PRKCB, Protein kinase C, Gallus gallus [A0A1D5PCZ1]

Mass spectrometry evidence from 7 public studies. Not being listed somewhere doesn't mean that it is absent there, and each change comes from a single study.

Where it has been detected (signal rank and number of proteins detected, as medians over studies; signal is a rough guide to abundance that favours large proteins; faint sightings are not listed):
bursa of Fabricius (Gallus gallus with Reticuloendotheliosis virus) | rank 860 of 5600 (1 study)
brain | rank 970 of 6300 (1 study)
DT40 cells | rank 960 of 5100 (2 studies, 770 to 1100)
midbrain | rank 3800 of 5800 (1 study)

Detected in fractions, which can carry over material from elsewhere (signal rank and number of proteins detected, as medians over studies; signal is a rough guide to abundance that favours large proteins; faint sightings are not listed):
DT40 cells, chromatin | rank 1300 of 5700 (1 study)

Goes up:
day 6 vs day 1 of chondrogenic culture [chondrogenic micromass cultures from chicken embryonic limb bud chondroprogenitor cells]: 1.6x (n=3)

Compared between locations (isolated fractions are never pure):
migrasomes (collagen) vs cell body [Gallus gallus embryo cells]: 4.3x higher (n=3)